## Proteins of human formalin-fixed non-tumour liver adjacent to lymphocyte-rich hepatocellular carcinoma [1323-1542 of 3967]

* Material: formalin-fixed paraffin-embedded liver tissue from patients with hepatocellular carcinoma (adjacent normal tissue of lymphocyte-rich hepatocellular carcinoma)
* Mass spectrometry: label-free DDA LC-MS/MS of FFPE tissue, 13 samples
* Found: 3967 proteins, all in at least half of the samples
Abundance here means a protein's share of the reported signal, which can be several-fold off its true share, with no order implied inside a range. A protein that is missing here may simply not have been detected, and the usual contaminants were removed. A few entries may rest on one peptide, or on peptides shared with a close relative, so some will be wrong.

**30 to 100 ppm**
* AAAS, Aladin [Q9NRG9]
* ABCF1, ATP-binding cassette sub-family F member 1 [Q8NE71]
* ABHD10, Palmitoyl-protein thioesterase ABHD10, mitochondrial [Q9NUJ1]
* ABHD16A, Phosphatidylserine lipase ABHD16A [O95870]
* ABRACL, Costars family protein ABRACL [Q9P1F3]
* ACAD8, Isobutyryl-CoA dehydrogenase, mitochondrial [Q9UKU7]
* ACADL, Long-chain specific acyl-CoA dehydrogenase, mitochondrial [P28330]
* ACOX3, Peroxisomal acyl-coenzyme A oxidase 3 [O15254]
* ACSL3, Fatty acid CoA ligase Acsl3 [O95573]
* ACYP2, Acylphosphatase-2 [P14621]
* ADRM1, Proteasomal ubiquitin receptor ADRM1 [Q16186]
* ADSL, Adenylosuccinate lyase [P30566]
* AFDN, Afadin [P55196]
* AGT, Angiotensinogen [P01019]
* ALDH3A1, Aldehyde dehydrogenase, dimeric NADP-preferring [P30838]
* ALG1, Chitobiosyldiphosphodolichol beta-mannosyltransferase [Q9BT22]
* ALYREF, THO complex subunit 4 [Q86V81]
* AP3B1, AP-3 complex subunit beta-1 [O00203]
* APOA2, Apolipoprotein A-II [P02652]
* APOO, MICOS complex subunit MIC26 [Q9BUR5]
* ASGR2, Asialoglycoprotein receptor 2 [P07307]
* ATP6V1D, V-type proton ATPase subunit D [Q9Y5K8]
* ATP6V1E1, V-type proton ATPase subunit E 1 [P36543]
* BCL2L13, Bcl-2-like protein 13 [Q9BXK5]
* BET1, BET1 homolog [O15155]
* BLVRA, Biliverdin reductase A [P53004]
* C4BPA, C4b-binding protein alpha chain [P04003]
* CAD, Multifunctional protein CAD [P27708]
* CAPN2, Calpain-2 catalytic subunit [P17655]
* CAPZA2, F-actin-capping protein subunit alpha-2 [P47755]
* CAVIN1, Caveolae-associated protein 1 [Q6NZI2]
* CBX3, Chromobox protein homolog 3 [Q13185]
* CCAR2, Cell cycle and apoptosis regulator protein 2 [Q8N163]
* CCDC47, PAT complex subunit CCDC47 [Q96A33]
* CD14, Monocyte differentiation antigen CD14 [P08571]
* CD47, Leukocyte surface antigen CD47 [Q08722]
* CDIPT, CDP-diacylglycerol--inositol 3-phosphatidyltransferase [O14735]
* CIRBP, Cold-inducible RNA-binding protein [Q14011]
* CISD1, CDGSH iron-sulfur domain-containing protein 1 [Q9NZ45]
* CISD2, CDGSH iron-sulfur domain-containing protein 2 [Q8N5K1]
* CLPX, ATP-dependent clpX-like chaperone, mitochondrial [O76031]
* CNN2, Calponin-2 [Q99439]
* COL1A1, Collagen alpha-1(I) chain [P02452]
* COL4A2, Collagen alpha-2(IV) chain [P08572]
* COPS6, COP9 signalosome complex subunit 6 [Q7L5N1]
* CPPED1, Serine/threonine-protein phosphatase CPPED1 [Q9BRF8]
* CRYM, Ketimine reductase mu-crystallin [Q14894]
* CTBP1, C-terminal-binding protein 1 [Q13363]
* CYRIB, CYFIP-related Rac1 interactor B [Q9NUQ9]
* DBT, Lipoamide acyltransferase component of branched-chain alpha-keto acid dehydrogenase complex, mitochondrial [P11182]
* DCDC1, Doublecortin domain-containing protein 1 [M0R2J8]
* DCN, Decorin [P07585]
* DDC, Aromatic-L-amino-acid decarboxylase [P20711]
* DDRGK1, DDRGK domain-containing protein 1 [Q96HY6]
* DDX6, Probable ATP-dependent RNA helicase DDX6 [P26196]
* DHRS7, Dehydrogenase/reductase SDR family member 7 [Q9Y394]
* DHRS7B, Dehydrogenase/reductase SDR family member 7B [Q6IAN0]
* DIAPH2, Protein diaphanous homolog 2 [O60879]
* DLAT, Dihydrolipoyllysine-residue acetyltransferase component of pyruvate dehydrogenase complex, mitochondrial [P10515]
* DNAJA1, DnaJ homolog subfamily A member 1 [P31689]
* DNAJC11, DnaJ homolog subfamily C member 11 [Q9NVH1]
* DPP7, Dipeptidyl peptidase 2 [Q9UHL4]
* DPT, Dermatopontin [Q07507]
* EIF3G, Eukaryotic translation initiation factor 3 subunit G [O75821]
* EIF3J, Eukaryotic translation initiation factor 3 subunit J [O75822]
* EIF4B, Eukaryotic translation initiation factor 4B [P23588]
* ELOB, Elongin-B [Q15370]
* EML2, Echinoderm microtubule-associated protein-like 2 [O95834]
* ESRRB, Steroid hormone receptor ERR2 [O95718]
* FAM98B, Protein FAM98B [Q52LJ0]
* FKBP5, Peptidyl-prolyl cis-trans isomerase FKBP5 [Q13451]
* FUCA1, Tissue alpha-L-fucosidase [P04066]
* GARS1, Glycine--tRNA ligase [P41250]
* GGT2P, Inactive glutathione hydrolase 2 [P36268]
* GK, Glycerol kinase [P32189]
* GLRX, Glutaredoxin-1 [P35754]
* GLYATL1, Glycine N-acyltransferase-like protein 1 [Q969I3]
* GMDS, GDP-mannose 4,6 dehydratase [O60547]
* GNA11, Guanine nucleotide-binding protein subunit alpha-11 [P29992]
* GNE, Bifunctional UDP-N-acetylglucosamine 2-epimerase/N-acetylmannosamine kinase [Q9Y223]
* GNPDA1, Glucosamine-6-phosphate deaminase 1 [P46926]
* GNPNAT1, Glucosamine 6-phosphate N-acetyltransferase [Q96EK6]
* GNS, N-acetylglucosamine-6-sulfatase [P15586]
* GSTT1, Glutathione S-transferase theta-1 [P30711]
* HDAC6, Protein deacetylase HDAC6 [Q9UBN7]
* HDHD5, Haloacid dehalogenase-like hydrolase domain-containing 5 [Q9BXW7]
* HMGB2, High mobility group protein B2 [P26583]
* HMGCS1, Hydroxymethylglutaryl-CoA synthase, cytoplasmic [Q01581]
* HRG, Histidine-rich glycoprotein [P04196]
* IDI1, Isopentenyl-diphosphate Delta-isomerase 1 [Q13907]
* IGLV1-47, Immunoglobulin lambda variable 1-47 [P01700]
* IRGQ, Immunity-related GTPase family Q protein [Q8WZA9]
* IST1, IST1 homolog [P53990]
* ITGAM, Integrin alpha-M [P11215]
* KBTBD3, Kelch repeat and BTB domain-containing protein 3 [Q8NAB2]
* KRT7, Keratin, type II cytoskeletal 7 [P08729]
* LACTB2, Endoribonuclease LACTB2 [Q53H82]
* LAD1, Ladinin-1 [O00515]
* LANCL1, Glutathione S-transferase LANCL1 [O43813]
* LARS2, Leucine--tRNA ligase, mitochondrial [Q15031]
* MAN2B1, Lysosomal alpha-mannosidase [O00754]
* MCM4, DNA replication licensing factor MCM4 [P33991]
* MCM7, DNA replication licensing factor MCM7 [P33993]
* MCTS1, Malignant T-cell-amplified sequence 1 [Q9ULC4]
* METAP2, Methionine aminopeptidase 2 [P50579]
* MGLL, Monoglyceride lipase [Q99685]
* MICOS13, MICOS complex subunit MIC13 [Q5XKP0]
* MT-ATP6, ATP synthase F(0) complex subunit a [P00846]
* MTCH1, Mitochondrial carrier homolog 1 [Q9NZJ7]
* MTREX, Exosome RNA helicase MTR4 [P42285]
* NAGS, N-acetylglutamate synthase, mitochondrial [Q8N159]
* NAP1L1, Nucleosome assembly protein 1-like 1 [P55209]
* NDUFA10, NADH dehydrogenase [ubiquinone] 1 alpha subcomplex subunit 10, mitochondrial [O95299]
* NDUFA2, NADH dehydrogenase [ubiquinone] 1 alpha subcomplex subunit 2 [O43678]
* NDUFB10, NADH dehydrogenase [ubiquinone] 1 beta subcomplex subunit 10 [O96000]
* NDUFB3, NADH dehydrogenase [ubiquinone] 1 beta subcomplex subunit 3 [O43676]
* NDUFS4, NADH dehydrogenase [ubiquinone] iron-sulfur protein 4, mitochondrial [O43181]
* NDUFV3, NADH dehydrogenase [ubiquinone] flavoprotein 3, mitochondrial [P56181]
* NELFE, Negative elongation factor E [P18615]
* NHERF2, Na(+)/H(+) exchange regulatory cofactor NHE-RF2 [Q15599]
* NOP58, Nucleolar protein 58 [Q9Y2X3]
* NT5C, 5'(3')-deoxyribonucleotidase, cytosolic type [Q8TCD5]
* NT5E, 5'-nucleotidase [P21589]
* NUDC, Nuclear migration protein nudC [Q9Y266]
* NUDT21, Cleavage and polyadenylation specificity factor subunit 5 [O43809]
* NUDT6, Nucleoside diphosphate-linked moiety X motif 6 [P53370]
* OAT, Ornithine aminotransferase, mitochondrial [P04181]
* OGN, Mimecan [P20774]
* PABPN1, Polyadenylate-binding protein 2 [Q86U42]
* PCBP2, Poly(rC)-binding protein 2 [Q15366]
* PDLIM2, PDZ and LIM domain protein 2 [Q96JY6]
* PEX11G, Peroxisomal membrane protein 11C [Q96HA9]
* PFAS, Phosphoribosylformylglycinamidine synthase [O15067]
* PFKFB1, 6-phosphofructo-2-kinase/fructose-2,6-bisphosphatase 1 [P16118]
* PIR, Pirin [O00625]
* PITRM1, Presequence protease, mitochondrial [Q5JRX3]
* PLGRKT, Plasminogen receptor (KT) [Q9HBL7]
* PPP1R8, Nuclear inhibitor of protein phosphatase 1 [Q12972]
* PSMC1, 26S proteasome regulatory subunit 4 [P62191]
* PSMD9, 26S proteasome non-ATPase regulatory subunit 9 [O00233]
* PTMS, Parathymosin [P20962]
* PTPA, Serine/threonine-protein phosphatase 2A activator [Q15257]
* PTPN1, Tyrosine-protein phosphatase non-receptor type 1 [P18031]
* PTPRC, Receptor-type tyrosine-protein phosphatase C [P08575]
* PUF60, Poly(U)-binding-splicing factor PUF60 [Q9UHX1]
* PXMP2, Peroxisomal membrane protein 2 [Q9NR77]
* PYROXD2, Pyridine nucleotide-disulfide oxidoreductase domain-containing protein 2 [Q8N2H3]
* RAB27A, Ras-related protein Rab-27A [P51159]
* RBKS, Ribokinase [Q9H477]
* RBM8A, RNA-binding protein 8A [Q9Y5S9]
* RCC2, Protein RCC2 [Q9P258]
* RDX, Radixin [P35241]
* RMDN2, Regulator of microtubule dynamics protein 2 [Q96LZ7]
* RNASE2, Non-secretory ribonuclease [P10153]
* RPL31, Large ribosomal subunit protein eL31 [P62899]
* RPL39, Large ribosomal subunit protein eL39 [P62891]
* RPL8, Large ribosomal subunit protein uL2 [P62917]
* RRAS, Ras-related protein R-Ras [P10301]
* RSL1D1, Ribosomal L1 domain-containing protein 1 [O76021]
* RTCA, RNA 3'-terminal phosphate cyclase [O00442]
* RTRAF, RNA transcription, translation and transport factor protein [Q9Y224]
* SACM1L, Phosphatidylinositol-3-phosphatase SAC1 [Q9NTJ5]
* SARS2, Serine--tRNA ligase, mitochondrial [Q9NP81]
* SBDS, Ribosome maturation protein SBDS [Q9Y3A5]
* SDHC, Succinate dehydrogenase cytochrome b560 subunit, mitochondrial [Q99643]
* SEC24D, Protein transport protein Sec24D [O94855]
* SEPHS1, Selenide, water dikinase 1 [P49903]
* SEPTIN4, Septin-4 [O43236]
* SEPTIN6, Septin-6 [Q14141]
* SERPIND1, Heparin cofactor 2 [P05546]
* SF3B4, Splicing factor 3B subunit 4 [Q15427]
* SGPL1, Sphingosine-1-phosphate lyase 1 [O95470]
* SIRT5, NAD-dependent protein deacylase sirtuin-5, mitochondrial [Q9NXA8]
* SKIC2, Superkiller complex protein 2 [Q15477]
* SKIC8, Superkiller complex protein 8 [Q9GZS3]
* SLC27A3, Long-chain fatty acid transport protein 3 [Q5K4L6]
* SLC4A1, Band 3 anion transport protein [P02730]
* SNRNP200, U5 small nuclear ribonucleoprotein 200 kDa helicase [O75643]
* SNRNP40, U5 small nuclear ribonucleoprotein 40 kDa protein [Q96DI7]
* SNRPA1, U2 small nuclear ribonucleoprotein A' [P09661]
* SNRPE, Small nuclear ribonucleoprotein E [P62304]
* SNTB1, Beta-1-syntrophin [Q13884]
* SNU13, NHP2-like protein 1 [P55769]
* SNX1, Sorting nexin-1 [Q13596]
* SNX6, Sorting nexin-6 [Q9UNH7]
* SOD3, Extracellular superoxide dismutase [Cu-Zn] [P08294]
* SPATA20, Spermatogenesis-associated protein 20 [Q8TB22]
* SPATS2L, SPATS2-like protein [Q9NUQ6]
* SRP68, Signal recognition particle subunit SRP68 [Q9UHB9]
* SRSF6, Serine/arginine-rich splicing factor 6 [Q13247]
* SRSF9, Serine/arginine-rich splicing factor 9 [Q13242]
* SUMF2, Inactive C-alpha-formylglycine-generating enzyme 2 [Q8NBJ7]
* SUMO3, Small ubiquitin-related modifier 3 [P55854]
* SYNJ2BP, Synaptojanin-2-binding protein [P57105]
* TBC1D17, TBC1 domain family member 17 [Q9HA65]
* TFAM, Transcription factor A, mitochondrial [Q00059]
* THBS1, Thrombospondin-1 [P07996]
* THY1, Thy-1 membrane glycoprotein [P04216]
* TIMM13, Mitochondrial import inner membrane translocase subunit Tim13 [Q9Y5L4]
* TIMM44, Mitochondrial import inner membrane translocase subunit TIM44 [O43615]
* TMPO, Lamina-associated polypeptide 2, isoform alpha [P42166]
* TMX1, Thioredoxin-related transmembrane protein 1 [Q9H3N1]
* TNC, Tenascin [P24821]
* TNKS1BP1, 182 kDa tankyrase-1-binding protein [Q9C0C2]
* TRAPPC3, Trafficking protein particle complex subunit 3 [O43617]
* TRIM28, Transcription intermediary factor 1-beta [Q13263]
* TUBAL3, Tubulin alpha chain-like 3 [A6NHL2]
* TWF2, Twinfilin-2 [Q6IBS0]
* TXNRD2, Thioredoxin reductase 2, mitochondrial [Q9NNW7]
* U2AF2, Splicing factor U2AF 65 kDa subunit [P26368]
* UROD, Uroporphyrinogen decarboxylase [P06132]
* USP47, Ubiquitin carboxyl-terminal hydrolase 47 [Q96K76]
* VAT1, Synaptic vesicle membrane protein VAT-1 homolog [Q99536]
* VCAN, Versican core protein [P13611]
* VWF, von Willebrand factor [P04275]
* WARS1, Tryptophan--tRNA ligase, cytoplasmic [P23381]
* XPO7, Exportin-7 [Q9UIA9]
* YWHAB, 14-3-3 protein beta/alpha [P31946]
* YWHAH, 14-3-3 protein eta [Q04917]
* YWHAQ, 14-3-3 protein theta [P27348]